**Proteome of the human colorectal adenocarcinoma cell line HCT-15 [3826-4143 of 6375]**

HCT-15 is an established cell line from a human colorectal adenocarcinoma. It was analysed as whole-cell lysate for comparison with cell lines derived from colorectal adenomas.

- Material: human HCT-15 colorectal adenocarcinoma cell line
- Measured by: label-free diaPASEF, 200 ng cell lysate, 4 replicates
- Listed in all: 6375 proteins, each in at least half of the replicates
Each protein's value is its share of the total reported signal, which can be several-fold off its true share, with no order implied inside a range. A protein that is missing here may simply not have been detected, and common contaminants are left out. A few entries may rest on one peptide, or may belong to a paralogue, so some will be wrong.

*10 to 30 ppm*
AASDHPPT (L-aminoadipate-semialdehyde dehydrogenase-phosphopantetheinyl transferase); ABCF1 (ATP-binding cassette sub-family F member 1); ACOX1 (Peroxisomal acyl-coenzyme A oxidase 1); ACSL5 (Long-chain-fatty-acid--CoA ligase 5); ACVR1 (Activin receptor type-1); AFG2A (ATPase family gene 2 protein homolog A); AGK (Acylglycerol kinase, mitochondrial); AHCYL1 (S-adenosylhomocysteine hydrolase-like protein 1); AKAP17A (A-kinase anchor protein 17A); AKR1B1 (Aldo-keto reductase family 1 member B1); ALDH18A1 (Delta-1-pyrroline-5-carboxylate synthase); ALDH4A1 (Delta-1-pyrroline-5-carboxylate dehydrogenase, mitochondrial); ALG5 (Dolichyl-phosphate beta-glucosyltransferase); AMOT (Angiomotin); ANKLE2 (Ankyrin repeat and LEM domain-containing protein 2); ANKS6 (Ankyrin repeat and SAM domain-containing protein 6); ANO6 (Anoctamin-6); APBB2 (Amyloid beta precursor protein binding family B member 2); APC (Adenomatous polyposis coli protein).
APOE (Apolipoprotein E); APOL2 (Apolipoprotein L2); ARCN1 (Coatomer subunit delta); ARG2 (Arginase-2, mitochondrial); ARHGEF2 (Rho guanine nucleotide exchange factor 2); ART5 (Ecto-ADP-ribosyltransferase 5); ASH2L (Set1/Ash2 histone methyltransferase complex subunit ASH2); ASL (Argininosuccinate lyase); ATAD1 (Outer mitochondrial transmembrane helix translocase); ATP2A2 (Sarcoplasmic/endoplasmic reticulum calcium ATPase 2); ATP9A (Probable phospholipid-transporting ATPase IIA); ATRN (Attractin); BCL2L11 (Bcl-2-like protein 11); BCORL1 (BCL-6 corepressor-like protein 1); BCR (Breakpoint cluster region protein); BDH1 (D-beta-hydroxybutyrate dehydrogenase, mitochondrial); BNIP3 (BCL2/adenovirus E1B 19 kDa protein-interacting protein 3); BRD3 (Bromodomain-containing protein 3); C1orf21 (Uncharacterized protein C1orf21).
C2CD5 (C2 domain-containing protein 5); CAMK1 (Calcium/calmodulin-dependent protein kinase type 1); CAMK2D (Calcium/calmodulin-dependent protein kinase type II subunit delta); CASK (Peripheral plasma membrane protein CASK); CCDC28A (Coiled-coil domain-containing protein 28A); CCDC51 (Mitochondrial potassium channel); CD164L2 (CD164 sialomucin-like 2 protein); CDC42BPA (Serine/threonine-protein kinase MRCK alpha); CDC5L (Cell division cycle 5-like protein); CDK5RAP2 (CDK5 regulatory subunit-associated protein 2); CEP135 (Centrosomal protein of 135 kDa); CFAP69 (Cilia- and flagella-associated protein 69); CGREF1 (Cell growth regulator with EF hand domain protein 1); CHD1 (Chromodomain-helicase-DNA-binding protein 1); CHLSN (Protein cholesin); CIT (Citron Rho-interacting kinase); CLK4 (Dual specificity protein kinase CLK4); CLPB (Mitochondrial disaggregase); CLSPN (Claspin).
CNST (Consortin); COPA (Coatomer subunit alpha); COX7B (Cytochrome c oxidase subunit 7B, mitochondrial); CPM (Carboxypeptidase M); CRACR2A (EF-hand calcium-binding domain-containing protein 4B); CRADD (Death domain-containing protein CRADD); CREM (cAMP-responsive element modulator); CRIM1 (Cysteine-rich motor neuron 1 protein); CRLF3 (Cytokine receptor-like factor 3); CRYBG1 (Beta/gamma crystallin domain-containing protein 1); CSNK2A2 (Casein kinase II subunit alpha'); CTNNBL1 (Beta-catenin-like protein 1); CUL3 (Cullin-3); CWF19L1 (CWF19-like protein 1); DBR1 (Lariat debranching enzyme); DCAF10 (DDB1- and CUL4-associated factor 10); DDB1 (DNA damage-binding protein 1); DDX10 (Probable ATP-dependent RNA helicase DDX10); DDX39B (Spliceosome RNA helicase DDX39B).
DDX46 (Probable ATP-dependent RNA helicase DDX46); DHX37 (Probable ATP-dependent RNA helicase DHX37); DHX38 (Pre-mRNA-splicing factor ATP-dependent RNA helicase PRP16); DMKN (Dermokine); DNAJA4 (DnaJ homolog subfamily A member 4); DNAJC12 (DnaJ homolog subfamily C member 12); DPP4 (Dipeptidyl peptidase 4); E2F5 (Transcription factor E2F5); EARS2 (Nondiscriminating glutamyl-tRNA synthetase EARS2, mitochondrial); EEF1AKMT2 (EEF1A lysine methyltransferase 2); EFTUD2 (116 kDa U5 small nuclear ribonucleoprotein component); EHBP1L1 (EH domain-binding protein 1-like protein 1); EMC4 (ER membrane protein complex subunit 4); EMC6 (ER membrane protein complex subunit 6); EPHB4 (Ephrin type-B receptor 4); ERCC6 (Chimeric ERCC6-PGBD3 protein); FABP1 (Fatty acid-binding protein, liver); FAHD2A (Oxaloacetate tautomerase FAHD2A, mitochondrial); FAM204A (Protein FAM204A).
FAM50A (Protein FAM50A); FANCE (Fanconi anemia group E protein); FERMT1 (Fermitin family homolog 1); FLII (Protein flightless-1 homolog); FLVCR1 (Choline/ethanolamine transporter FLVCR1); FRAS1 (Extracellular matrix organizing protein FRAS1); FRS2 (Fibroblast growth factor receptor substrate 2); FTO (Alpha-ketoglutarate-dependent dioxygenase FTO); FTSJ3 (pre-rRNA 2'-O-ribose RNA methyltransferase FTSJ3); GALNT1 (Polypeptide N-acetylgalactosaminyltransferase 1); GBF1 (Golgi-specific brefeldin A-resistance guanine nucleotide exchange factor 1); GCN1 (Stalled ribosome sensor GCN1); GFPT1 (Glutamine--fructose-6-phosphate aminotransferase [isomerizing] 1); GIT2 (ARF GTPase-activating protein GIT2); GLCCI1 (Glucocorticoid-induced transcript 1 protein); GNAQ (Guanine nucleotide-binding protein G(q) subunit alpha); GOLGA8O/GOLGA8N/GOLGA8R (Golgin subfamily A member 8O); GOSR2 (Golgi SNAP receptor complex member 2); GPX1 (Glutathione peroxidase 1).
GRHL2 (Grainyhead-like protein 2 homolog); GSPT2 (Eukaryotic peptide chain release factor GTP-binding subunit ERF3B); GTF3C5 (General transcription factor 3C polypeptide 5); HAUS4 (HAUS augmin-like complex subunit 4); HDHD2 (Haloacid dehalogenase-like hydrolase domain-containing protein 2); HEATR3 (HEAT repeat-containing protein 3); IFIT3 (Interferon-induced protein with tetratricopeptide repeats 3); IFT27 (Intraflagellar transport protein 27 homolog); IGFBP6 (Insulin-like growth factor-binding protein 6); IGSF8 (Immunoglobulin superfamily member 8); IKBIP (Inhibitor of nuclear factor kappa-B kinase-interacting protein); IMPDH1 (Inosine-5'-monophosphate dehydrogenase 1); INCENP (Inner centromere protein); ITGB1BP1 (Integrin beta-1-binding protein 1); ITSN2 (Intersectin-2); JMJD1C (Probable JmjC domain-containing histone demethylation protein 2C); KIF22 (Kinesin-like protein KIF22); KIF4A (Chromosome-associated kinesin KIF4A); KLF3 (Krueppel-like factor 3).
KMT2D (Histone-lysine N-methyltransferase 2D); KRI1 (Protein KRI1 homolog); KRR1 (KRR1 small subunit processome component homolog); LARP1B (La-related protein 1B); LATS1 (Serine/threonine-protein kinase LATS1); LBR (Delta(14)-sterol reductase LBR); LIG1 (DNA ligase 1); LIN54 (Protein lin-54 homolog); LONP1 (Lon protease homolog, mitochondrial); LRCH4 (Leucine-rich repeat and calponin homology domain-containing protein 4); LRIF1 (Ligand-dependent nuclear receptor-interacting factor 1); LRRC7 (Leucine-rich repeat-containing protein 7); LSG1 (Large subunit GTPase 1 homolog); MAN1A1 (Mannosyl-oligosaccharide 1,2-alpha-mannosidase IA); MAP2K3 (Dual specificity mitogen-activated protein kinase kinase 3); MFAP3 (Microfibril-associated glycoprotein 3); MIIP (Migration and invasion-inhibitory protein); MKRN2 (E3 ubiquitin-protein ligase makorin-2); MORC3 (MORC family CW-type zinc finger protein 3).
MPI (Mannose-6-phosphate isomerase); MRC2 (C-type mannose receptor 2); MRPL18 (Large ribosomal subunit protein uL18m); MRPL35 (Large ribosomal subunit protein bL35m); MRPL57 (Large ribosomal subunit protein mL63); MRPS17 (Small ribosomal subunit protein uS17m); MSTO1 (Protein misato homolog 1); MTA2 (Metastasis-associated protein MTA2); MTREX (Exosome RNA helicase MTR4); MTURN (Maturin); MX2 (Interferon-induced GTP-binding protein Mx2); MYH14 (Myosin-14); MYO1D (Unconventional myosin-Id); N4BP2L2 (NEDD4-binding protein 2-like 2); NCOR1 (Nuclear receptor corepressor 1); NDUFA1 (NADH dehydrogenase [ubiquinone] 1 alpha subcomplex subunit 1); NECAP2 (Adaptin ear-binding coat-associated protein 2); NEO1 (Neogenin); NFIL3 (Nuclear factor interleukin-3-regulated protein).
NIBAN1 (Protein Niban 1); NIPSNAP1 (Protein NipSnap homolog 1); NLRP12 (NACHT, LRR and PYD domains-containing protein 12); NMD3 (60S ribosomal export protein NMD3); NMT2 (Glycylpeptide N-tetradecanoyltransferase 2); NOP14 (Nucleolar protein 14); NOP56 (Nucleolar protein 56); NOVA2 (RNA-binding protein Nova-2); NRDC (Nardilysin); NT5C3A (Cytosolic 5'-nucleotidase 3A); NUP107 (Nuclear pore complex protein Nup107); OGFOD1 (Prolyl 3-hydroxylase OGFOD1); OGFRL1 (Opioid growth factor receptor-like protein 1); OTULIN (Ubiquitin thioesterase otulin); OXR1 (Oxidation resistance protein 1); PAM (Peptidyl-glycine alpha-amidating monooxygenase); PBX2 (Pre-B-cell leukemia transcription factor 2); PDE12 (2',5'-phosphodiesterase 12); PDE4DIP (Myomegalin).
PFKM (ATP-dependent 6-phosphofructokinase, muscle type); PGM3 (Phosphoacetylglucosamine mutase); PHF3 (PHD finger protein 3); PIGR (Polymeric immunoglobulin receptor); PIK3C2A (Phosphatidylinositol 4-phosphate 3-kinase C2 domain-containing subunit alpha); PITPNA (Phosphatidylinositol transfer protein alpha isoform); PITX1/PITX2 (Pituitary homeobox 1); PKP2 (Plakophilin-2); PKP4 (Plakophilin-4); PLA2G15 (Lysosomal phospholipase A and acyltransferase); PLEKHG3 (Pleckstrin homology domain-containing family G member 3); PLOD1 (Procollagen-lysine,2-oxoglutarate 5-dioxygenase 1); PLOD2 (Procollagen-lysine,2-oxoglutarate 5-dioxygenase 2); PMVK (Phosphomevalonate kinase); POGLUT1 (Protein O-glucosyltransferase 1); POLDIP3 (Polymerase delta-interacting protein 3); POLR3F (DNA-directed RNA polymerase III subunit RPC6); POP1 (Ribonucleases P/MRP protein subunit POP1); POR (NADPH--cytochrome P450 reductase).
PPIC (Peptidyl-prolyl cis-trans isomerase C); PPP1R9A (Neurabin-1); PPP2CB (Serine/threonine-protein phosphatase 2A catalytic subunit beta isoform); PPP2R1B (Serine/threonine-protein phosphatase 2A 65 kDa regulatory subunit A beta isoform); PPP2R5E (Serine/threonine-protein phosphatase 2A 56 kDa regulatory subunit epsilon isoform); PPP4C (Serine/threonine-protein phosphatase 4 catalytic subunit); PRKAA1 (5'-AMP-activated protein kinase catalytic subunit alpha-1); PRKAR2A (cAMP-dependent protein kinase type II-alpha regulatory subunit); PRPF31 (U4/U6 small nuclear ribonucleoprotein Prp31); PRPF4 (U4/U6 small nuclear ribonucleoprotein Prp4); PRR12 (Proline-rich protein 12); PSMB3 (Proteasome subunit beta type-3); PSMD12 (26S proteasome non-ATPase regulatory subunit 12); PSMD3 (26S proteasome non-ATPase regulatory subunit 3); PTER (N-acetyltaurine hydrolase); PTPRS (Receptor-type tyrosine-protein phosphatase S); RAB11FIP4 (Rab11 family-interacting protein 4); RAB27A (Ras-related protein Rab-27A); RAB33B (Ras-related protein Rab-33B).
RAB4A (Ras-related protein Rab-4A); RABGAP1 (Rab GTPase-activating protein 1); RAC2 (Ras-related C3 botulinum toxin substrate 2); RAD18 (E3 ubiquitin-protein ligase RAD18); RANBP9 (Ran-binding protein 9); RAP2C (Ras-related protein Rap-2c); RASSF3 (Ras association domain-containing protein 3); RBM5 (RNA-binding protein 5); RBP7 (Retinoid-binding protein 7); RFX2 (Regulatory factor X2); RHEB (GTP-binding protein Rheb); RIOK3 (Serine/threonine-protein kinase RIO3); RIPK2 (Receptor-interacting serine/threonine-protein kinase 2); RNF149 (E3 ubiquitin-protein ligase RNF149); RNF34 (E3 ubiquitin-protein ligase RNF34); RNF5 (E3 ubiquitin-protein ligase RNF5); RNMT (mRNA cap guanine-N(7) methyltransferase); SCAF1 (Splicing factor, arginine/serine-rich 19); SCFD1 (Sec1 family domain-containing protein 1).
SDSL (Serine dehydratase-like); SENP8 (Sentrin-specific protease 8); SERINC1 (Serine incorporator 1); SERPINE2 (Glia-derived nexin); SFT2D3 (Vesicle transport protein SFT2C); SH3GLB1 (Endophilin-B1); SLC12A6 (Solute carrier family 12 member 6); SLC19A1 (Reduced folate transporter); SLC1A3 (Excitatory amino acid transporter 1); SLC25A3 (Solute carrier family 25 member 3); SLC5A6 (Sodium-dependent multivitamin transporter); SMAD2 (Mothers against decapentaplegic homolog 2); SMC3 (Structural maintenance of chromosomes protein 3); SMG7 (Nonsense-mediated mRNA decay factor SMG7); SMTN (Smoothelin); SNRPD1 (Small nuclear ribonucleoprotein Sm D1); SNUPN (Snurportin-1); SOX13 (Transcription factor SOX-13); SPECC1L (Cytospin-A).
SPOUT1 (28S rRNA (uridine-N(3))-methyltransferase); SPRED2 (Sprouty-related, EVH1 domain-containing protein 2); SRP54 (Signal recognition particle subunit SRP54); SS18L1 (Calcium-responsive transactivator); SSBP4 (Single-stranded DNA-binding protein 4); SSU72 (RNA polymerase II subunit A C-terminal domain phosphatase SSU72); STAP2 (Signal-transducing adaptor protein 2); STK4 (Serine/threonine-protein kinase 4); STT3A (Dolichyl-diphosphooligosaccharide--protein glycosyltransferase subunit STT3A); SUCLA2 (Succinate--CoA ligase [ADP-forming] subunit beta, mitochondrial); SUCLG1 (Succinate--CoA ligase [ADP/GDP-forming] subunit alpha, mitochondrial); SYTL1 (Synaptotagmin-like protein 1); TAB3 (TGF-beta-activated kinase 1 and MAP3K7-binding protein 3); TACO1 (Translational activator of cytochrome c oxidase 1); TBCE (Tubulin-specific chaperone E); TDP2 (Tyrosyl-DNA phosphodiesterase 2); TECR (Very-long-chain enoyl-CoA reductase); TFB2M (Dimethyladenosine transferase 2, mitochondrial); TFE3 (Transcription factor E3).
TGFA (Protransforming growth factor alpha); THOC3 (THO complex subunit 3); TLR3 (Toll-like receptor 3); TM9SF3 (Transmembrane 9 superfamily member 3); TMEM65 (Transmembrane protein 65); TRAPPC1 (Trafficking protein particle complex subunit 1); TRAPPC6B (Trafficking protein particle complex subunit 6B); TRIP4 (Activating signal cointegrator 1); TRMT1 (tRNA (guanine(26)-N(2))-dimethyltransferase); TST (Thiosulfate sulfurtransferase); UBA6 (Ubiquitin-like modifier-activating enzyme 6); UBE2J1 (Ubiquitin-conjugating enzyme E2 J1); USP1 (Ubiquitin carboxyl-terminal hydrolase 1); USP15 (Ubiquitin carboxyl-terminal hydrolase 15); USP9X (Ubiquitin carboxyl-terminal hydrolase 9X); UTRN (Utrophin); VCF1 (Protein VCF1); VCPIP1 (Deubiquitinating protein VCPIP1); VEGFA (Vascular endothelial growth factor A, long form).
VPS37A (Vacuolar protein sorting-associated protein 37A); WASF1 (Actin-binding protein WASF1); WBP1L (WW domain binding protein 1-like); YIPF3 (Protein YIPF3); ZBTB43 (Zinc finger and BTB domain-containing protein 43); ZC3H11A (Zinc finger CCCH domain-containing protein 11A); ZC3H13 (Zinc finger CCCH domain-containing protein 13); ZC3HAV1 (Zinc finger CCCH-type antiviral protein 1); ZCCHC2 (Zinc finger CCHC domain-containing protein 2); ZGPAT (Zinc finger CCCH-type with G patch domain-containing protein); ZMAT2 (Zinc finger matrin-type protein 2); ZMIZ1 (Zinc finger MIZ domain-containing protein 1); ZNF410 (Zinc finger protein 410); ZNF496 (Zinc finger protein 496).